## DBN1, Drebrin 1 in Felis catus [M3X3Z8]

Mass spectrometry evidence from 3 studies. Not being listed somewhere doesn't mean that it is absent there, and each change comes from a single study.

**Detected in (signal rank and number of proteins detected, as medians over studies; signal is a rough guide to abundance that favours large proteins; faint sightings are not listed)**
skeletal muscle | #120 of 2100 (1 study)
brain | #370 of 1300 (1 study)
connective tissue | #760 of 1800 (1 study)
oocytes | #1700 of 3200 (1 study)